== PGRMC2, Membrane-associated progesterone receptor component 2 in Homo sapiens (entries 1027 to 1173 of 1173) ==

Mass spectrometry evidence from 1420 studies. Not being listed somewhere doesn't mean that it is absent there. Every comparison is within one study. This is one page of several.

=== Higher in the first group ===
- human SH-SY5Y neuroblastoma cells | retinoic acid then retinoic acid plus TPA in 10% FBS for 6 days vs undifferentiated | 2.1x (n=3)
- human SH-SY5Y neuroblastoma cells | retinoic acid in 3% FBS for 6 days vs undifferentiated | 2.2x (n=3)
- human SH-SY5Y neuroblastoma cells | differentiation for 10 days vs undifferentiated, wild type | 1.7x (n=3)
- patient-derived SU-DIPGXIII diffuse midline glioma cells | FB23-2 (8 µM, 24 h) vs DMSO | 2.4x (n=3)
- human THP-1 cells | Semliki Forest virus infection vs mock | 1.9x (n=4)
- PMA-differentiated human THP-1 macrophages vs human THP-1 cells | PMA-differentiated M0 macrophages vs undifferentiated THP-1 monocytes | 1.9x (n=3)
- human U1 promonocytic cells latently infected with HIV-1 | DON vs untreated | 1.3x (n=3)
- human U1 promonocytic cells latently infected with HIV-1 | DON plus prostratin vs untreated | 1.4x (n=3)
- human U251 glioblastoma cells under continuous temozolomide treatment | temozolomide for 6 days vs untreated | 1.9x (n=5)
- human U937 promonocytic cells | DON plus prostratin vs untreated | 1.3x (n=3)
- human UM-Chor1 chordoma cells expressing Cas9 | TBXT-inhibiting DARPin D4 vs control DARPin E3_5, both with non-targeting sgRNA | 1.8x (n=3)
- human UM-Chor1 chordoma cells expressing Cas9 | TBXT-inhibiting DARPin D4 vs control DARPin E3_5, both with IGFBP3 knockout | 1.9x (n=3)
- visceral abdominal adipose tissue of adults | severe obesity vs non-obese controls | 2.2x (n=16)
- human WI-38 fibroblast cells | aging vs control | 2.3x

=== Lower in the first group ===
- primary B cells isolated from human peripheral blood and cultured | EBV infection (2 days) vs uninfected | 1.5x (n=3)
- primary B cells isolated from human peripheral blood and cultured | EBV infection (4 days) vs uninfected | 1.9x (n=3)
- primary B cells isolated from human peripheral blood and cultured | EBV infection (7 days) vs uninfected | 1.7x (n=3)
- primary B cells isolated from human peripheral blood and cultured | EBV infection (14 days) vs uninfected | 1.6x (n=3)
- engineered cardiac microtissues from human embryonic stem cell-derived cardiomyocytes and fibroblasts | hESC-macrophage engraftment vs no macrophages, day 3 | 1.5x (n=7)
- microdissected parenchymal regions of pancreas from pancreatic ductal adenocarcinoma patients | neoplastic parenchyma vs histologically healthy acinar parenchyma | 2.3x (n=9)
- hepatic progenitor cells (day 9 of differentiation) derived from human embryonic stem cells | HNF4A DNA-binding domain deletion vs wild type, at day 9 | 1.6x (n=4)
- human HT-29 colorectal adenocarcinoma cells | 25 µM mitragynine (24 h) vs DMSO vehicle | 1.6x (n=5)
- polysomes isolated from human Huh7 cells | poliovirus (3 h) vs mock | 1.8x (n=3)
- H9 human embryonic stem cells differentiating into induced neurons by NGN2 induction | day 1 vs day 0 of neuronal differentiation | 1.5x (n=2)
- H9 human embryonic stem cells differentiating into induced neurons by NGN2 induction | day 2 vs day 0 of neuronal differentiation | 1.6x (n=2)
- H9 human embryonic stem cells differentiating into induced neurons by NGN2 induction | day 4 vs day 0 of neuronal differentiation | 1.8x (n=2)
- H9 human embryonic stem cells differentiating into induced neurons by NGN2 induction | day 6 vs day 0 of neuronal differentiation | 1.6x (n=2); this study has 2 more such comparisons
- human iPSC-derived NGN2-induced glial-free excitatory neurons (igNeurons) differentiated from iPSCs | day 40 neurons vs undifferentiated iPSCs | 3x (n=3)
- human induced pluripotent stem cells 201B7 vs human dermal fibroblasts HDF1388 in culture | iPSC 201B7 vs parental dermal fibroblasts | 2.7x (n=3)
- infrarenal abdominal aorta tissue from human adults | aneurysm tissue without thrombus vs control aorta | 1.7x (n=5)
- liver tissue from patients with hepatocellular carcinoma | hepatocellular carcinoma tumor vs adjacent non-tumor tissue | 2.2x (n=124)
- liver tissue of hepatocellular carcinoma patients | hepatocellular carcinoma tumor vs matched adjacent non-tumor tissue | 1.6x (n=8)
- human MCF7 breast cancer cells | miR-200c knockout vs wild type, both treated with 5 µM doxorubicin for 6 h | 1.6x (n=3)
- human MDA-MB-231 triple-negative breast cancer cells | radioresistant vs parental (radiosensitive) | 1.6x (n=3)
- human MRC-5 lung fibroblast cells | baicalein vs control, both stimulated with TGF-β1 | 1.7x (n=3)
- formalin-fixed paraffin-embedded pancreas tissue from people | acinar cell carcinoma vs normal | 2.1x (n=9)
- formalin-fixed paraffin-embedded pancreas tissue from people | pancreatoblastoma vs normal | 2x (n=9)
- formalin-fixed paraffin-embedded pancreas tissue from people | pancreatic ductal adenocarcinoma vs normal | 2.6x (n=9)
- laser-microdissected cells from formalin-fixed prostate tissue of a patient with signet ring cell carcinoma | signet ring carcinoma cells vs non-cancerous epithelial cells | 2.1x (n=3)
- sonicate fluid from arthroplasty components removed at revision surgery from people | periprosthetic joint infection vs non-infectious arthroplasty failure | 1.6x (n=24)

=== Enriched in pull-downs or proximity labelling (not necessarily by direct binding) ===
- streptavidin pull-downs from human A2780 ovarian cancer cells expressing mycBirA* | mycBirA*-Rab11a vs mycBirA* alone | quantified only in Rab11a (n=4)
- streptavidin pull-downs from human A2780 ovarian cancer cells expressing mycBirA* | mycBirA*-Rab25 vs mycBirA* alone | quantified only in Rab25 (n=4)
- avidin pull-downs of the soluble fraction from human A549 cells | ILS-1 probe with UV crosslinking vs DMSO | 2.3x (n=6)
- anti-HA pull-downs from human A549 cells constitutively expressing HA-tagged proteins | HA-ATL3 pull-down vs HA tag alone, mock-infected | quantified only in ATL3 mock (n=4)
- anti-HA pull-downs from human A549 cells constitutively expressing HA-tagged proteins | HA-ATL3 pull-down vs HA tag alone, dengue virus 2 infected | quantified only in ATL3 DV (n=4)
- pull-downs with NeutrAvidin beads from lysates of human bone marrow stromal cells | sHA1 pull-down vs biotin alone | quantified only in sHA1 (n=5)
- pull-downs with NeutrAvidin beads from lysates of human bone marrow stromal cells | 6psHA pull-down vs biotin alone | quantified only in 6psHA (n=5)
- streptavidin-enriched cross-linked proteins from doxycycline-inducible human CFBE41o- bronchial epithelial cells expressing F508del CFTR | VU439 probe vs vehicle (DMSO) | 4x (n=4)
- anti-FLAG pull-downs from human CHLA-266 atypical teratoid rhabdoid tumor cells | 3xFLAG-AMBRA1 pull-down vs 3xFLAG alone, both with pevonedistat | 2.2x (n=5)
- streptavidin pull-downs of biotinylated proteins from human cells expressing TurboID constructs | TurboID-KCNK3 pull-down vs YFP or empty-vector control | 7.1x (n=4)
- GFP pull-downs from human cultured epithelial cells | TXNDC15-GFP pull-down vs control IP | quantified only in TXNDC15-GFP IP (n=2)
- neutravidin pull-downs of clicked probe-labeled proteins from human epithelial cancer cells | x-alk-IAA probe with UV vs DMSO vehicle | quantified only in x-alk-IAA UV (n=4)
- neutravidin pull-downs of clicked probe-labeled proteins from human epithelial cancer cells | x-alk-TA probe with UV vs without UV | 3.2x (n=4)
- anti-V5 nanobody pull-downs from Toxoplasma gondii ME49-infected human foreskin fibroblasts | V5-MOSPD2 pull-down vs untagged control pull-down | quantified only in V5-MOSPD2 bait (n=2)
- Sec61b pull-downs from human HEK293 cells | wild-type Sec61b pull-down vs control pull-down | quantified only in Sec61b WT (n=2)
- Sec61b pull-downs from human HEK293 cells | wild-type Sec61b pull-down with ER stress-inducing drug vs control pull-down | quantified only in Sec61b WT + drug (n=2)
- streptavidin pull-downs of biotinylated proteins from human HEK293 cells | TurboID-CFTR WT pull-down vs non-transfected cells | quantified only in TurboID-CFTR WT (n=4)
- Strep-Tactin pull-downs from human HEK293 cells with doxycycline-induced tagged protein expression | SLC12A6 pull-down vs GFP-SH control pull-down | 8.1x (n=2)
- Strep-Tactin pull-downs from human HEK293 Jump-In cells expressing Strep-HA tagged bait | SLC6A8 wild-type pull-down vs GFP alone | 34x (n=2)
- anti-Drp1 nanotrap and GFP-Trap pull-downs from soluble lysates of human HEK293 cells | Drp1 nanotrap D63 pull-down vs GFP-Trap control | 2.2x (n=3)
- anti-Drp1 nanotrap and GFP-Trap pull-downs from soluble lysates of human HEK293 cells | Drp1 nanotrap D7 pull-down vs GFP-Trap control | 2.1x (n=3)
- anti-FLAG pull-downs of mitochondria from human HEK293 Flp-In T-REx cells | FLAG-TOM20 pull-down vs control pull-down | 2.7x (n=4)
- acyl-biotin exchange streptavidin pull-downs from human HEK293 cells | hydroxylamine-treated (S-palmitoylated protein enrichment) vs no hydroxylamine control | quantified only in hydroxylamine (n=4)
- GFP-Trap pull-downs from human HEK293T cells transiently expressing split-Venus constructs | ARL6IP1 homodimer (V1-ARL6IP1/V2-ARL6IP1) pull-down vs Venus control | quantified only in ARL6IP1 homodimer (n=3)
- anti-GFP BiCAP pull-downs from human HEK293T cells co-expressing V1 and V2 constructs | FAM134B BiCAP pull-down vs control vector pull-down | 3.1x (n=3)
- anti-GFP BiCAP pull-downs from human HEK293T cells co-expressing V1 and V2 constructs | FAM134B BiCAP pull-down vs control vector pull-down, both with Torin 1 | 3.9x (n=3)
- pull-downs of SFB-tagged proteins from human HEK293T cells | SFB-FAM134B pull-down vs SFB-empty pull-down, both with non-targeting siRNA | 4.9x (n=3)
- anti-FLAG pull-downs from human HEK293T cells co-expressing PLD3 and FICD | PLD3-FLAG pull-down vs untagged PLD3 control | 9.3x (n=3)
- streptavidin pull-downs from ER membrane fractions of human HEK293T cells treated with oleic acid | TurboID-TMEM120A vs TurboID-NES | 9.6x (n=3)
- anti-His magnetic bead pull-downs from lysates of human Huh7 cells | His-VHHp62 pull-down vs beads without VHHp62 | 5.3x (n=3)
- BioID streptavidin pull-downs from human melanoma cells | MCAM-BirA*-HA pull-down vs Lyn11-BirA*-HA pull-down | 4.4x (n=3)
- streptavidin pull-downs of biotinylated proteins from human MRC-5/hTERT lung fibroblasts expressing TurboID fusions | IFNAR1-TurboID vs Lyn11-GFP-TurboID, both with IFN-α2 for 20 min | quantified only in IFNAR1 20 min (n=3)
- streptavidin pull-downs of biotinylated proteins from human MRC-5/hTERT lung fibroblasts expressing TurboID fusions | IFNAR1-TurboID vs Lyn11-GFP-TurboID, both with IFN-α2 for 60 min | quantified only in IFNAR1 60 min (n=3)
- streptavidin pull-downs from a human pancreatic cell line (KP4, Suit-2 or h6c7) expressing BirA* constructs | BirA*-KRasG12V pull-down vs BirA* alone, cells on plastic dishes | quantified only in KRas plastic (n=3)
- anti-HA pull-downs from human renal proximal tubule epithelial cells with CLCN5 deleted | HA-tagged wild-type ClC-5 pull-down vs control pull-down | 2.7x (n=3)
- streptavidin-enriched proteins from human SJSA-1 cells photo-crosslinked with clickable probes | probe 1 vs Navtemadlin alone without probe | 5.2x (n=4)
- streptavidin-enriched proteins from human SJSA-1 cells photo-crosslinked with clickable probes | probe 2 vs Navtemadlin alone without probe | 8.5x (n=4)
- biotin-azide Neutravidin pull-downs of photo-crosslinked probe-labelled proteins from human SJSA-1 cells | OB-b3 probe (1 µM) vs null probe (20 µM) | 20x (n=4)
- biotin-azide Neutravidin pull-downs of photo-crosslinked probe-labelled proteins from human SJSA-1 cells | OP-1 probe (10 µM) vs null probe (20 µM) | 9.4x (n=4)
- biotin-azide Neutravidin pull-downs of photo-crosslinked probe-labelled proteins from human SJSA-1 cells | PP-2 probe (5 µM) vs null probe (20 µM) | 19x (n=4)
- streptavidin-type (NeutrAvidin) enrichment of probe-labelled proteins from human SJSA-1 cells | OB-b3 probe vs parent compound OB-b alone | quantified only in probe (n=4)
- biotin-neutravidin enrichments of photo-crosslinked, clicked proteins from human SJSA-1 osteosarcoma cells | probe PP-2 vs parent compound without probe | quantified only in probe (n=4)
- BioID proximity-labelled proteins from human T-REx HEK293 cells | Env BioID vs negative control | 4.4x (n=4)
- BioID proximity-labelled proteins from human T-REx HEK293 cells | NS2A BioID vs negative control | 6.2x (n=3)
- BioID proximity-labelled proteins from human T-REx HEK293 cells | NS2B BioID vs negative control | 4.7x (n=4)
- BioID proximity-labelled proteins from human T-REx HEK293 cells | NS4A BioID vs negative control | 6.4x (n=4); this study has 2 more such comparisons

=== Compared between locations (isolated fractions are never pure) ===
- Homo sapiens extracellular vesicles | adipocyte-fraction EVs vs stromal vascular fraction EVs | 9.1x higher (n=11)
- Homo sapiens | primary adipocytes vs stromal vascular fraction | 2.8x higher (n=7)
- guanidine-HCl extracts of thoracic aortic aneurysm tissue from patients | anion exchange early peak vs protein extract | 3.2x higher (n=3)
- Homo sapiens | blood outgrowth endothelial cells vs umbilical vein endothelial cells, both untreated | 2.1x higher (n=3)
- extracellular vesicles isolated by density gradient from postmortem brain tissue of individuals with Alzheimer's disease | density fraction 4 (endo-lysosomal-enriched EVs) vs fraction 1 (plasma membrane-enriched EVs) | 1.9x higher (n=8)
- Homo sapiens CD4+ T cells | membrane/organelle fraction vs cytosol, resting cells | 3.7x higher (n=3)
- cortical brain tissue of healthy adult humans | isolated cerebral vessels vs bulk cortical tissue | 3.2x higher (n=4)
- Homo sapiens cultured cells | nucleus vs cytoplasm in mock-infected cells | 6.5x lower (n=4)
- Homo sapiens | embryonic stem cells vs foreskin fibroblasts | quantified only in Fibroblasts (n=3)
- laser-microdissected epithelial cells from human fallopian tube lesions and high-grade serous carcinoma | FOXJ1-positive vs FOXJ1-negative epithelium | 1.6x lower (n=25)
- Homo sapiens | fibroblasts vs iPSCs | 2x higher (n=3)
- Homo sapiens | foreskin fibroblasts vs H9 embryonic stem cells | 1.6x higher (n=3)
- Homo sapiens foreskin fibroblasts | nuclear vs cytoplasmic fraction, mock-infected | 4.6x lower (n=3)
- Homo sapiens | tumor cell regions vs cancer-associated fibroblast regions | 1.6x lower (n=3)
- Homo sapiens plasma membrane | HBMEC/ciB vs hCMEC/D3 plasma membrane | 1.5x lower (n=3)
- Homo sapiens | HCT116 vs HCT15 cells, both with BSA vehicle | 1.5x lower (n=6)
- Homo sapiens HEK293F cells | nuclear fraction vs cytoplasmic fraction | 2.1x lower (n=4)
- human HEK293T cells expressing cleavable epitope-tagged REEP5 | microsomes vs cell lysate | 2x higher (n=3)
- human HEK293T cells expressing cleavable epitope-tagged SEC61b | microsomes vs cell lysate | 1.9x higher (n=3)
- Homo sapiens | hepatic stellate cells vs hepatocytes | 2x lower (n=3)
- Homo sapiens | HepG2 cells vs PH5CH hepatocytes | 1.6x lower (n=3)
- Homo sapiens | KURAMOCHI vs CAOV3 cells | 2.6x lower (n=6)
- sorted cells of the IDH1-mutant astrocytoma-derived line LGG275 after growth factor withdrawal | CD44-negative GLAST-negative oligodendrocyte-like cells vs CD44-positive GLAST-positive astrocyte-like cells | 1.8x lower (n=3)
- Homo sapiens | liver sinusoidal endothelial cells vs hepatocytes | 6.7x lower (n=3)
- extracellular vesicles from human MDA-MB-231 breast cancer cells | MoVes vs small EVs | 15x higher (n=3)
- human neural stem cells | nucleus vs whole cell input | 1.6x higher (n=4)
- human neural stem cells | nucleus vs cytosol | 3.3x higher (n=4)
- Homo sapiens | hSYN1::dTomato+ neurons vs SOX2::EGFP+ progenitors at day 40 | 1.4x lower (n=3)
- Homo sapiens | ductal organoids vs exocrine tissue | 4x lower (n=2)
- Homo sapiens | PC3 vs 22RV1 cells, both vehicle controls in full medium | 2.1x lower (n=2)
- Homo sapiens | RKO cells vs iPSCs | 1.8x lower (n=3)
- Homo sapiens | tumor cell compartment vs stroma compartment, primary tumor | 4.8x higher (n=12)
- Homo sapiens trophectoderm stem cells | extracellular vesicles vs whole cell lysate | 2.3x lower (n=6)
- Homo sapiens | whole adipose tissue vs stromal vascular fraction | 2.3x higher (n=7)

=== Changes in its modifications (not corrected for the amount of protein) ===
- K193 acetylation (O15173): human HAP1 cells | MS-275 (3 µM, 24 h) vs untreated | 1.5x higher (n=3)
- S104 phosphorylation (O15173): human HCT116 cells | Salmonella infection (2 h) vs uninfected | 1.6x higher (n=3)
- S104 phosphorylation (O15173): human MCF7 breast cancer cells | tamoxifen-resistant (TAMR) vs parental, both serum-starved and unstimulated | 39x higher (n=3)
- S104 phosphorylation (O15173): human MIA PaCa-2 pancreatic cancer cells | MRTX1257 (24 h) vs DMSO | 1.7x higher (n=4)
- S104 phosphorylation (O15173): human OE19 oesophageal adenocarcinoma cells | lapatinib (24 h) vs DMSO | 2.5x higher (n=3)
- S104 phosphorylation (O15173): human RPE-1 retinal pigment epithelial cells | DYRK1A(WT)-SFB overexpression vs parental | 1.3x higher (n=4)
- S104 phosphorylation (O15173): human RPE-1 retinal pigment epithelial cells | kinase-dead DYRK1A(K188R)-SFB vs wild-type DYRK1A-SFB overexpression | 1.7x lower (n=4)
- S208 phosphorylation (O15173): human MCF7 breast cancer cells | long-term estrogen-deprived (LTED) vs parental, both serum-starved and unstimulated | 6.4x higher (n=3)
- S208 phosphorylation (O15173): human OVCAR5 ovarian cancer cells | cisplatin for 24 h vs untreated, V5 control cells | 3x higher (n=4)
- S208 phosphorylation (O15173): human OVCAR5 ovarian cancer cells | cisplatin for 24 h vs untreated, V5-CT45 cells | 3.4x higher (n=4)
- S208 phosphorylation (O15173): differentiated human SGBS adipocytes at day 12 | 2 µM rosiglitazone vs solvent control | 1.9x lower (n=4)
- S208 phosphorylation (O15173): differentiated human SGBS adipocytes at day 12 vs human SGBS preadipocytes | differentiated adipocytes (solvent) vs preadipocytes | 9.3x higher (n=4)
- S90 phosphorylation (O15173): human A549-ACE2 cells | SARS-CoV-2 infection (24 h) vs mock | 2.5x higher (n=3)
- S90 phosphorylation (O15173): FACS-sorted erythroid cells from in vitro differentiation of human CD34+ hematopoietic stem and progenitor cells | orthochromatic stage vs polychromatophilic stage | 2.4x higher (n=4)
- S90 phosphorylation (O15173): human Jurkat T cells | activation for 18 h vs unstimulated | 1.7x higher (n=3)
- S90 phosphorylation (O15173): human liver cancer cells | PIM3 overexpression vs control | 1.9x higher (n=3)
- S90 phosphorylation (O15173): human U251 glioblastoma cells | 10 µM L41 (72 h) vs untreated | 1.6x higher (n=4)
- S90 phosphorylation (O15173): human U251 glioblastoma cells | 10 µM ALGERNON (72 h) vs untreated | 1.6x higher (n=4)
- T211 phosphorylation (O15173): human 5637 bladder cancer cells | hypoxia and glucose deprivation vs normoxia and glucose-replete | 1.6x higher (n=3)
- T211 phosphorylation (O15173): human HMEC-1 microvascular endothelial cells | calcium ionophore-derived EVs (30 min) vs PBS | 1.9x higher (n=3)
- T211 phosphorylation (O15173): human OE19 oesophageal adenocarcinoma cells | lapatinib (24 h) vs DMSO | 1.7x higher (n=3)
- T211 phosphorylation (O15173): differentiated human SGBS adipocytes at day 12 | 2 µM rosiglitazone vs solvent control | 1.8x lower (n=4)
- T211 phosphorylation (O15173): differentiated human SGBS adipocytes at day 12 vs human SGBS preadipocytes | differentiated adipocytes (solvent) vs preadipocytes | 7.4x higher (n=4)
- T211 phosphorylation (O15173): human SW-480 colorectal adenocarcinoma cells | LB-100 (4 µM, 12 h) vs untreated | 1.6x lower (n=4)
- T211 phosphorylation (O15173): human SW837 colorectal cancer cells | MRTX1257 (72 h) vs DMSO | 1.4x higher (n=4)
- T216 phosphorylation (O15173): differentiated human SGBS adipocytes at day 12 | 2 µM rosiglitazone vs solvent control | 2.1x lower (n=4)
- T216 phosphorylation (O15173): differentiated human SGBS adipocytes at day 12 vs human SGBS preadipocytes | differentiated adipocytes (solvent) vs preadipocytes | 9x higher (n=4)